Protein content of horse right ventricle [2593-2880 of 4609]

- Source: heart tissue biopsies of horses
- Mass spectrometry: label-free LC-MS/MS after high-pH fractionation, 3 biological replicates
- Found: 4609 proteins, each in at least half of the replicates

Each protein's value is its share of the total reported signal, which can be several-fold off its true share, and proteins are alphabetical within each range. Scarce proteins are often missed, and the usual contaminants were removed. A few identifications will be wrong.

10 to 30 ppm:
- "MARC1" – mitochondrial amidoxime reducing component 1
- AARS2 – alanyl-tRNA synthetase 2, mitochondrial
- ABI1 – abl-interactor 1
- ABLIM2 – actin binding LIM protein family, member 2
- ACIN1 – apoptotic chromatin condensation inducer 1
- ACOX3 – acyl-CoA oxidase 3, pristanoyl
- AGO1 – argonaute RISC catalytic component 1
- ANKS1A – ankyrin repeat and sterile alpha motif domain containing 1A
- ANP32E – Acidic leucine-rich nuclear phosphoprotein 32 family member E-like protein
- AP3M1 – adaptor-related protein complex 3, mu 1 subunit
- APIP – APAF1 interacting protein
- ARFGAP3 – ADP-ribosylation factor GTPase activating protein 3
- ARHGAP35 – Rho GTPase activating protein 35
- ARHGEF37 – Rho guanine nucleotide exchange factor (GEF) 37
- ARL2 – Uncharacterized protein
- ARMC10 – armadillo repeat containing 10
- ASB11 – ankyrin repeat and SOCS box containing 11, E3 ubiquitin protein ligase
- ASB14 – ankyrin repeat and SOCS box containing 14
- ATP6V1G1 – ATPase, H+ transporting, lysosomal 13kDa, V1 subunit G1
- BABAM2 – brain and reproductive organ-expressed (TNFRSF1A modulator)
- BAD – BCL2-associated agonist of cell death
- BAG5 – BAG family molecular chaperone regulator-like protein
- BCLAF1 – BCL2-associated transcription factor 1
- BICD2 – bicaudal D homolog 2 (Drosophila)
- BROX – BRO1 domain and CAAX motif containing
- C11orf58 – chromosome 11 open reading frame 58
- C15orf52 – chromosome 15 open reading frame 52
- C19orf52 – chromosome 19 open reading frame 52
- C1QC – complement component 1, q subcomponent, C chain
- C5orf51 – chromosome 5 open reading frame 51
- C5orf63 – chromosome 5 open reading frame 63
- CALCOCO2 – calcium binding and coiled-coil domain 2
- CAMLG – calcium modulating ligand
- CBX3 – chromobox homolog 3
- CCDC6 – coiled-coil domain containing 6
- CCDC90A – mitochondrial calcium uniporter regulator 1
- CCNY – cyclin Y
- CD38 – CD38 molecule
- CD47 – CD47 molecule
- CD5L – CD5 molecule-like
- CD81 – CD81 molecule
- CD9 – CD9 molecule
- CDC123 – Cell division cycle protein 123-like protein-like protein
- CDC5L – cell division cycle 5-like
- CDK5RAP3 – CDK5 regulatory subunit associated protein 3
- CELF1 – CUGBP, Elav-like family member 1
- CELF2 – CUGBP, Elav-like family member 2
- CFAP36 – cilia and flagella associated protein 36
- CHD4 – chromodomain helicase DNA binding protein 4
- CHMP2A – charged multivesicular body protein 2A
- CHMP7 – charged multivesicular body protein 7
- CHTOP – chromatin target of PRMT1
- CMAS – cytidine monophosphate N-acetylneuraminic acid synthetase
- COLGALT1 – collagen beta(1-O)galactosyltransferase 1
- COMMD9 – COMM domain containing 9
- COPG2 – coatomer protein complex, subunit gamma 2
- COPS7B – COP9 signalosome subunit 7B
- CPD – carboxypeptidase D
- CPVL – carboxypeptidase, vitellogenic-like
- CSRP2 – cysteine and glycine-rich protein 2
- DBH – Equus caballus dopamine beta-hydroxylase (dopamine beta-monooxygenase) (DBH), mRNA.
- DBN1 – drebrin 1
- DCTD – dCMP deaminase
- DCUN1D1 – DCN1, defective in cullin neddylation 1, domain containing 1
- DDX42 – DEAD (Asp-Glu-Ala-Asp) box helicase 42
- DIP2C – DIP2 disco-interacting protein 2 homolog C (Drosophila)
- DNAJC10 – DnaJ (Hsp40) homolog, subfamily C, member 10
- DNAJC2 – DnaJ (Hsp40) homolog, subfamily C, member 2
- DNAJC28 – Equus caballus DnaJ (Hsp40) homolog, subfamily C, member 28 (DNAJC28), mRNA.
- DNAJC7 – DnaJ (Hsp40) homolog, subfamily C, member 7
- DPP8 – dipeptidyl-peptidase 8
- DRG2 – developmentally regulated GTP binding protein 2
- DSC2 – desmocollin 2
- DUSP23 – dual specificity phosphatase 23
- DYNLT1 – dynein, light chain, Tctex-type 1
- EEFSEC – eukaryotic elongation factor, selenocysteine-tRNA-specific
- EIF2B2 – eukaryotic translation initiation factor 2B, subunit 2 beta, 39kDa
- EIF2B4 – eukaryotic translation initiation factor 2B, subunit 4 delta, 67kDa
- EIF6 – Eukaryotic translation initiation factor 6
- EMC8 – ER membrane protein complex subunit 8
- ENAH – enabled homolog (Drosophila)
- ENPP3 – ectonucleotide pyrophosphatase/phosphodiesterase 3
- ENSECAG00000000612 – Uncharacterized protein
- ENSECAG00000004098 – Uncharacterized protein
- ENSECAG00000007830
- ENSECAG00000007853 – Uncharacterized protein
- ENSECAG00000009794 – Uncharacterized protein
- ENSECAG00000011095 – Eukaryotic translation elongation factor epsilon-1-like protein
- ENSECAG00000012571 – Uncharacterized protein
- ENSECAG00000016358 – Uncharacterized protein
- ENSECAG00000017935 – Oxysterol-binding protein
- ENSECAG00000021671 – Uncharacterized protein
- ENSECAG00000023388 – Uncharacterized protein
- EPB42 – erythrocyte membrane protein band 4.2
- EPDR1 – ependymin related 1
- EPS15 – epidermal growth factor receptor pathway substrate 15
- ERAP1 – endoplasmic reticulum aminopeptidase 1
- EXOC3 – exocyst complex component 3
- EXOC8 – Equus caballus exocyst complex component 8 (EXOC8), mRNA.
- F11R – F11 receptor
- FAM45A – family with sequence similarity 45, member A
- FAM49B – family with sequence similarity 49, member B
- FBL – fibrillarin
- FDX1 – ferredoxin 1
- FGL2 – fibrinogen-like 2
- FLAD1 – flavin adenine dinucleotide synthetase 1
- FMC1 – chromosome 7 open reading frame 55
- FRZB – frizzled-related protein
- GAPDHS – glyceraldehyde-3-phosphate dehydrogenase, spermatogenic
- GEMIN5 – gem (nuclear organelle) associated protein 5
- GGA3 – golgi-associated, gamma adaptin ear containing, ARF binding protein 3
- GGCT – gamma-glutamylcyclotransferase
- GIT2 – G protein-coupled receptor kinase interacting ArfGAP 2
- GLIPR2 – GLI pathogenesis-related 2
- GLYCTK – glycerate kinase
- GMPPA – GDP-mannose pyrophosphorylase A
- GRK2 – Uncharacterized protein
- GSK3B – glycogen synthase kinase 3 beta
- GTPBP10 – GTP-binding protein 10 (putative)
- GUCY1A2 – guanylate cyclase 1, soluble, alpha 2
- H2AFV – H2A histone family, member V
- H2AFY – H2A histone family, member Y
- HAX1 – HCLS1-associated protein X-1-like protein
- HCCS – holocytochrome c synthase
- HINT3 – histidine triad nucleotide binding protein 3
- HMGCS1 – 3-hydroxy-3-methylglutaryl-CoA synthase 1 (soluble)
- HMGN1 – high mobility group nucleosome binding domain 1
- HSBP1 – heat shock factor binding protein 1
- HSF1 – heat shock transcription factor 1
- HSPBP1 – HSPA (heat shock 70kDa) binding protein, cytoplasmic cochaperone 1
- HYPK – huntingtin interacting protein K
- IDO1 – indoleamine 2,3-dioxygenase 1
- IGBP1 – immunoglobulin (CD79A) binding protein 1
- ITGB1BP2 – integrin beta 1 binding protein (melusin) 2
- ITGB2 – integrin, beta 2 (complement component 3 receptor 3 and 4 subunit)
- KDELC2 – KDEL (Lys-Asp-Glu-Leu) containing 2
- KLHL30 – kelch-like family member 30
- LAMTOR2 – late endosomal/lysosomal adaptor, MAPK and MTOR activator 2
- LBR – Uncharacterized protein
- LGMN – legumain
- LSM6 – LSM6 homolog, U6 small nuclear RNA associated (S. cerevisiae)
- LTBP4 – latent transforming growth factor beta binding protein 4
- MAN2B1 – Uncharacterized protein
- MCFD2 – multiple coagulation factor deficiency 2
- MCU – mitochondrial calcium uniporter
- MNDA – myeloid cell nuclear differentiation antigen
- MOCS3 – Adenylyltransferase and sulfurtransferase MOCS3
- MRAS – muscle RAS oncogene homolog
- MRPL19 – mitochondrial ribosomal protein L19
- MRPL45 – mitochondrial ribosomal protein L45
- MRPL55 – mitochondrial ribosomal protein L55
- MRPL58 – immature colon carcinoma transcript 1
- MRPS30 – mitochondrial ribosomal protein S30
- MT-ND1 – NADH-ubiquinone oxidoreductase chain 1
- MT-ND2 – NADH-ubiquinone oxidoreductase chain 2
- MTFP1 – mitochondrial fission process 1
- MVD – mevalonate (diphospho) decarboxylase
- MYO18B – myosin XVIIIB
- NAGA – N-acetylgalactosaminidase, alpha-
- NARFL – nuclear prelamin A recognition factor-like
- NCALD – neurocalcin delta
- NCK1 – NCK adaptor protein 1
- NECTIN2 – poliovirus receptor-related 2 (herpesvirus entry mediator B)
- NELFB – negative elongation factor complex member B
- NFKB1 – nuclear factor of kappa light polypeptide gene enhancer in B-cells 1
- NMNAT1 – Nicotinamide mononucleotide adenylyltransferas 1-like protein
- NPTN – neuroplastin
- NT5C2 – 5-nucleotidase, cytosolic II
- NUBP2 – nucleotide binding protein 2
- NUCB2 – nucleobindin 2
- OLFML1 – olfactomedin-like 1
- OSBPL1A – oxysterol binding protein-like 1A
- OSTF1 – osteoclast stimulating factor 1
- PAK1 – p21 protein (Cdc42/Rac)-activated kinase 1
- PALLD – palladin, cytoskeletal associated protein
- PBDC1 – polysaccharide biosynthesis domain containing 1
- PBXIP1 – pre-B-cell leukemia homeobox interacting protein 1
- PCNA – Proliferating cell nuclear antigen
- PDCD4 – programmed cell death 4 (neoplastic transformation inhibitor)
- PDE12 – phosphodiesterase 12
- PDK4 – pyruvate dehydrogenase kinase, isozyme 4
- PDLIM2 – PDZ and LIM domain 2 (mystique)
- PDLIM7 – PDZ and LIM domain 7 (enigma)
- PDXDC1 – pyridoxal-dependent decarboxylase domain containing 1
- PET100 – PET100 homolog (S. cerevisiae)
- PEX14 – peroxisomal biogenesis factor 14
- PI4K2A – phosphatidylinositol 4-kinase type 2 alpha
- PIP4K2C – phosphatidylinositol-5-phosphate 4-kinase, type II, gamma
- PISD – phosphatidylserine decarboxylase
- PITPNM1 – phosphatidylinositol transfer protein, membrane-associated 1
- PLCG1 – phospholipase C, gamma 1
- PPIH – peptidylprolyl isomerase H (cyclophilin H)
- PPP1R14A – protein phosphatase 1, regulatory (inhibitor) subunit 14A
- PPP1R14C – protein phosphatase 1, regulatory (inhibitor) subunit 14C
- PPP2R5E – protein phosphatase 2, regulatory subunit B, epsilon isoform
- PPP6R2 – protein phosphatase 6, regulatory subunit 2
- PPP6R3 – Equus caballus protein phosphatase 6, regulatory subunit 3 (SAPS3), mRNA.
- PRX – periaxin
- PTGS1 – Equus caballus prostaglandin-endoperoxide synthase 1 (prostaglandin G/H synthase and cyclooxygenase) (PTGS1), mRNA.
- PUDP – haloacid dehalogenase-like hydrolase domain containing 1
- PYROXD2 – pyridine nucleotide-disulphide oxidoreductase domain 2
- RAB24 – RAB24, member RAS oncogene family
- RAB35 – RAB35, member RAS oncogene family
- RAB9A – Ras-related protein Rab-9A-like protein
- RB1CC1 – RB1-inducible coiled-coil 1
- RBBP4 – retinoblastoma binding protein 4
- RBM4 – RNA binding motif protein 4
- RBX1 – ring-box 1, E3 ubiquitin protein ligase
- RHEB – Ras homolog enriched in brain
- RHOB – ras homolog family member B
- RILP – Rab interacting lysosomal protein
- RPAP3 – RNA polymerase II associated protein 3
- RPS29 – ribosomal protein S29
- S100A16 – S100 calcium binding protein A16
- S100B – S100 calcium binding protein B
- SACM1L – SAC1 suppressor of actin mutations 1-like (yeast)
- SCO2 – SCO2 cytochrome c oxidase assembly protein
- SDCBP – syndecan binding protein (syntenin)
- SEC16A – SEC16 homolog A (S. cerevisiae)
- SELENOO – Uncharacterized protein
- SETD3 – SET domain containing 3
- SH3PXD2B – SH3 and PX domains 2B
- SLC16A7 – solute carrier family 16 (monocarboxylate transporter), member 7
- SLC25A25 – solute carrier family 25 (mitochondrial carrier
- SLC25A46 – solute carrier family 25, member 46
- SLC29A1 – solute carrier family 29 (equilibrative nucleoside transporter), member 1
- SMAD4 – Uncharacterized protein
- SMYD5 – SMYD family member 5
- SNRNP70 – Uncharacterized protein
- SNRPA1 – small nuclear ribonucleoprotein polypeptide A
- SNRPN – small nuclear ribonucleoprotein polypeptide N
- SNX7 – sorting nexin 7
- SON – Uncharacterized protein
- SPON1 – spondin 1, extracellular matrix protein
- SPR – sepiapterin reductase (7,8-dihydrobiopterin:NADP+ oxidoreductase)
- SSPN – sarcospan
- SSR1 – signal sequence receptor, alpha
- STK10 – serine/threonine kinase 10
- STK11 – serine/threonine kinase 11
- STT3A – STT3A, subunit of the oligosaccharyltransferase complex (catalytic)
- STX12 – syntaxin 12
- STX18 – syntaxin 18
- SUGP2 – SURP and G patch domain containing 2
- SUN2 – Sad1 and UNC84 domain containing 2
- SYAP1 – synapse associated protein 1
- SYNPO2 – synaptopodin 2
- TARSL2 – threonyl-tRNA synthetase-like 2
- TBCE – tubulin folding cofactor E
- TCEA1 – transcription elongation factor A (SII), 1
- TECR – trans-2,3-enoyl-CoA reductase
- TEX264 – testis expressed 264
- THNSL2 – threonine synthase-like 2 (S. cerevisiae)
- TINAGL1 – tubulointerstitial nephritis antigen-like 1
- TMCO1 – Uncharacterized protein
- TMEM11 – transmembrane protein 11
- TMEM30A – transmembrane protein 30A
- TNKS1BP1 – Uncharacterized protein
- TNS3 – tensin 3
- TOR1AIP1 – torsin A interacting protein 1
- TPD52 – tumor protein D52
- TRAPPC8 – trafficking protein particle complex 8
- TRIP11 – thyroid hormone receptor interactor 11
- TSSC1 – tumor suppressing subtransferable candidate 1
- TTC19 – tetratricopeptide repeat domain 19
- TXNDC9 – thioredoxin domain containing 9
- UAP1 – UDP-N-acetylglucosamine pyrophosphorylase 1
- UAP1L1 – UDP-N-acetylglucosamine pyrophosphorylase 1 like 1
- UBA2 – ubiquitin-like modifier activating enzyme 2
- UBE2D1 – ubiquitin-conjugating enzyme E2D 1
- UBE2O – ubiquitin-conjugating enzyme E2O
- UBE4A – ubiquitination factor E4A
- UBXN10 – UBX domain protein 10
- UROS – uroporphyrinogen III synthase
- USE1 – unconventional SNARE in the ER 1 homolog (S. cerevisiae)
- VAMP3 – vesicle-associated membrane protein 3
- VARS2 – valyl-tRNA synthetase 2, mitochondrial
- VPS37A – vacuolar protein sorting 37 homolog A (S. cerevisiae)
- VPS37C – vacuolar protein sorting 37 homolog C (S. cerevisiae)
- WASF2 – WAS protein family, member 2
- WDR13 – WD repeat domain 13
- WDR61 – WD repeat domain 61
- XRCC6 – X-ray repair complementing defective repair in Chinese hamster cells 6
- YES1 – YES proto-oncogene 1, Src family tyrosine kinase
- ZC3H14 – zinc finger CCCH-type containing 14
- ZC3H15 – zinc finger CCCH-type containing 15
- ZFYVE16 – zinc finger, FYVE domain containing 16
- ZMPSTE24 – zinc metallopeptidase STE24
- ZYG11B – zyg-11 family member B, cell cycle regulator